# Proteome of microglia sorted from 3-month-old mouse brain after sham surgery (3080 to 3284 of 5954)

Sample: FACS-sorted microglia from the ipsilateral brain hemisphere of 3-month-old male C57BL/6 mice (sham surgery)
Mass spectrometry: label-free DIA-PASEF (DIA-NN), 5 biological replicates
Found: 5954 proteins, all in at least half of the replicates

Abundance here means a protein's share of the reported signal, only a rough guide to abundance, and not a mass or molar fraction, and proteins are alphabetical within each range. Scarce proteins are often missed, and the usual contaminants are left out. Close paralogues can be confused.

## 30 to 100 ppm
Abcb1a, ATP-dependent translocase ABCB1
Abcc3, ATP-binding cassette sub-family C member 3
Abcd1, ATP-binding cassette sub-family D member 1
Abcd3, ATP-binding cassette sub-family D member 3
Adam10, Disintegrin and metalloproteinase domain-containing protein 10
Add3, Gamma-adducin
Adi1, Acireductone dioxygenase
Aftph, Aftiphilin
Agfg1, Arf-GAP domain and FG repeat-containing protein 1
Agpat1, 1-acyl-sn-glycerol-3-phosphate acyltransferase alpha
Alg5, Dolichyl-phosphate beta-glucosyltransferase
Ap3d1, AP-3 complex subunit delta-1
Ap3m1, AP-3 complex subunit mu-1
Apoc1, Apolipoprotein C-I
App, Amyloid-beta precursor protein
Appl2, DCC-interacting protein 13-beta
Aspscr1, Tether containing UBX domain for GLUT4
Atxn3, Ataxin-3
Bag5, BAG family molecular chaperone regulator 5
Bco2, Carotenoid-cleaving dioxygenase, mitochondrial
Bicd2, Protein bicaudal D homolog 2
Borcs6, BLOC-1-related complex subunit 6
Btk, Tyrosine-protein kinase BTK
Calb2, Calretinin
Cask, Peripheral plasma membrane protein CASK
Cbln2, Cerebellin-2
Cbr4, 3-oxoacyl-[acyl-carrier-protein] reductase
Cd74, H-2 class II histocompatibility antigen gamma chain
Cdk19, Cyclin-dependent kinase 19
Cebpa, CCAAT/enhancer-binding protein alpha
Cend1, Cell cycle exit and neuronal differentiation protein 1
Chd8, Chromodomain-helicase-DNA-binding protein 8
Clic6, Chloride intracellular channel protein 6
Cnot8, CCR4-NOT transcription complex subunit 8
Cntrl, Centriolin
Col1a1, Collagen alpha-1(I) chain
Cpsf4, Cleavage and polyadenylation specificity factor subunit 4
Creld2, Protein disulfide isomerase Creld2
Crip2, Cysteine-rich protein 2
Ctcf, Transcriptional repressor CTCF
Cul5, Cullin-5
Cwf19l1, CWF19-like protein 1
Cxxc1, CXXC-type zinc finger protein 1
Dnajb12, DnaJ homolog subfamily B member 12
Dnajc11, DnaJ homolog subfamily C member 11
Dnajc17, DnaJ homolog subfamily C member 17
Dnajc2, DnaJ homolog subfamily C member 2
Edil3, EGF-like repeat and discoidin I-like domain-containing protein 3
Eef2k, Eukaryotic elongation factor 2 kinase
Eefsec, Selenocysteine-specific elongation factor
Eif3m, Eukaryotic translation initiation factor 3 subunit M
Eppk1, Epiplakin
Esf1, ESF1 homolog
Exoc8, Exocyst complex component 8
Exosc6, Exosome complex component MTR3
Extl2, Exostosin-like 2
Fahd2a, Oxaloacetate tautomerase Fahd2a, mitochondrial
Fasn, Fatty acid synthase
Fbxo6, F-box only protein 6
Fcho2, F-BAR domain only protein 2
Fgd3, FYVE, RhoGEF and PH domain-containing protein 3
Fnbp4, Formin-binding protein 4
Fnta, Protein farnesyltransferase/geranylgeranyltransferase type-1 subunit alpha
Fyco1, FYVE and coiled-coil domain-containing protein 1
Galnt1, Polypeptide N-acetylgalactosaminyltransferase 1
Gna15, Guanine nucleotide-binding protein subunit alpha-15
Gon4l, GON-4-like protein
H6pd, GDH/6PGL endoplasmic bifunctional protein
Hacd3, Very-long-chain (3R)-3-hydroxyacyl-CoA dehydratase 3
Hectd1, E3 ubiquitin-protein ligase HECTD1
Hint3, Adenosine 5'-monophosphoramidase HINT3
Hmgn3, High mobility group nucleosome-binding domain-containing protein 3
Hpf1, Histone PARylation factor 1
Hras, GTPase HRas
Iars1, Isoleucine--tRNA ligase, cytoplasmic
Ifngr1, Interferon gamma receptor 1
Ilrun, Protein ILRUN
Ino80e, INO80 complex subunit E
Ints10, Integrator complex subunit 10
Irak4, Interleukin-1 receptor-associated kinase 4
Itm2c, Integral membrane protein 2C
Itsn2, Intersectin-2
Kat7, Histone acetyltransferase KAT7
Kmt2d, Histone-lysine N-methyltransferase 2D
Lamb2, Laminin subunit beta-2
Lancl1, Glutathione S-transferase LANCL1
Lrch4, Leucine-rich repeat and calponin homology domain-containing protein 4
Lyz2, Lysozyme C-2
Maip1, m-AAA protease-interacting protein 1, mitochondrial
Man1c1, alpha-1,2-Mannosidase
Mars1, Methionine--tRNA ligase, cytoplasmic
Mcat, Malonyl-CoA-acyl carrier protein transacylase, mitochondrial
Med15, Mediator of RNA polymerase II transcription subunit 15
Med8, Mediator of RNA polymerase II transcription subunit 8
Mfsd10, Major facilitator superfamily domain-containing protein 10
Mlf2, Myeloid leukemia factor 2
Mlycd, Malonyl-CoA decarboxylase, mitochondrial
Mog, Myelin-oligodendrocyte glycoprotein
Mrps23, Small ribosomal subunit protein mS23
Mta1, Metastasis-associated protein MTA1
Mtfr1l, Mitochondrial fission regulator 1-like
Mtx1, Metaxin-1
Naglu, Alpha-N-acetylglucosaminidase
Nat10, RNA cytidine acetyltransferase
Ndufa9, NADH dehydrogenase [ubiquinone] 1 alpha subcomplex subunit 9, mitochondrial
Nemf, Ribosome quality control complex subunit NEMF
Nin, Ninein
Nol4, Nucleolar protein 4
Nop2, 28S rRNA (cytosine-C(5))-methyltransferase
Nrdc, Nardilysin
Nrm, Nurim
Ntm, Neurotrimin
Nudcd3, NudC domain-containing protein 3
Nufip2, FMR1-interacting protein NUFIP2
Odf2, Outer dense fiber protein 2
Omg, Oligodendrocyte-myelin glycoprotein
Os9, Protein OS-9
Oxsm, 3-oxoacyl-[acyl-carrier-protein] synthase, mitochondrial
Pafah1b2, Platelet-activating factor acetylhydrolase IB subunit alpha2
Parp3, Protein mono-ADP-ribosyltransferase PARP3
Pcbd2, Pterin-4-alpha-carbinolamine dehydratase 2
Pex19, Peroxisomal biogenesis factor 19
Phrf1, PHD and RING finger domain-containing protein 1
Pkp1, Plakophilin-1
Plcg1, 1-phosphatidylinositol 4,5-bisphosphate phosphodiesterase gamma-1
Plekho1, Pleckstrin homology domain-containing family O member 1
Plin3, Perilipin-3
Pml, Protein PML
Poldip2, Polymerase delta-interacting protein 2
Polr2i, DNA-directed RNA polymerase II subunit RPB9
Ppp1r12c, Protein phosphatase 1 regulatory subunit 12C
Ppp2cb, Serine/threonine-protein phosphatase 2A catalytic subunit beta isoform
Prcp, Lysosomal Pro-X carboxypeptidase
Prpf39, Pre-mRNA-processing factor 39
Psmf1, Proteasome inhibitor PI31 subunit
Ptges2, Prostaglandin E synthase 2
Ptpre, Receptor-type tyrosine-protein phosphatase epsilon
Ptprj, Receptor-type tyrosine-protein phosphatase eta
Q91WE4, UPF0729 protein C18orf32 homolog
Q9D7E4, UPF0449 protein C19orf25 homolog
Rasa4, Ras GTPase-activating protein 4
Rbx1, E3 ubiquitin-protein ligase RBX1
Rcn1, Reticulocalbin-1
Rere, Arginine-glutamic acid dipeptide repeats protein
Rin3, Ras and Rab interactor 3
Rngtt, mRNA-capping enzyme
Rpl7l1, Large ribosomal subunit protein uL30-like 1
Rrp9, U3 small nucleolar RNA-interacting protein 2
Rsl1d1, Ribosomal L1 domain-containing protein 1
Rwdd4, RWD domain-containing protein 4
Secisbp2, Selenocysteine insertion sequence-binding protein 2
Senp7, Sentrin-specific protease 7
Sephs2, Selenide, water dikinase 2
Septin6, Septin-6
Serpinb13, Serpin B13
Slc27a1, Long-chain fatty acid transport protein 1
Slc4a1ap, Solute carrier family 4 (anion exchanger), member 1, adaptor protein
Slx9, Ribosome biogenesis protein SLX9 homolog
Smad2, Mothers against decapentaplegic homolog 2
Smpdl3b, Acid sphingomyelinase-like phosphodiesterase 3b
Snta1, Alpha-1-syntrophin
Sp3, Transcription factor Sp3
Sparcl1, SPARC-like protein 1
Spryd7, SPRY domain-containing protein 7
Srcin1, SRC kinase signaling inhibitor 1
Stat5b, Signal transducer and activator of transcription 5B
Stk3, Serine/threonine-protein kinase 3
Stom, Stomatin
Sugp1, SURP and G-patch domain-containing protein 1
Sult1a1, Sulfotransferase 1A1
Supt20h, Transcription factor SPT20 homolog
Supt4h1a/Supt4h1b, Transcription elongation factor SPT4-A
Sv2a, Synaptic vesicle glycoprotein 2A
Synrg, Synergin gamma
Taf10, Transcription initiation factor TFIID subunit 10
Tanc2, Protein TANC2
Tbk1, Serine/threonine-protein kinase TBK1
Ten1, CST complex subunit TEN1
Tgfb1, Transforming growth factor beta-1 proprotein
Thap11, THAP domain-containing protein 11
Tmem201, Transmembrane protein 201
Tor3a, Torsin-3A
Trim24, Transcription intermediary factor 1-alpha
Trim25, E3 ubiquitin/ISG15 ligase TRIM25
Ttc33, Tetratricopeptide repeat protein 33
Txn2, Thioredoxin, mitochondrial
Ube2r2, Ubiquitin-conjugating enzyme E2 R2
Ufsp2, Ufm1-specific protease 2
Uprt, Uracil phosphoribosyltransferase homolog
Urm1, Ubiquitin-related modifier 1
Vamp1, Vesicle-associated membrane protein 1
Vmp1, Vacuole membrane protein 1
Vps33a, Vacuolar protein sorting-associated protein 33A
Vps35l, VPS35 endosomal protein-sorting factor-like
Vps41, Vacuolar protein sorting-associated protein 41 homolog
Wac, WW domain-containing adapter protein with coiled-coil
Wdr91, WD repeat-containing protein 91
Xlr, X-linked lymphocyte-regulated protein PM1
Xpnpep1, Xaa-Pro aminopeptidase 1
Xpo7, Exportin-7
Yme1l1, ATP-dependent zinc metalloprotease YME1L1
Zc3h7b, Zinc finger CCCH type containing 7B
Zfyve19, Abscission/NoCut checkpoint regulator
Zpr1, Zinc finger protein ZPR1
Zranb2, Zinc finger Ran-binding domain-containing protein 2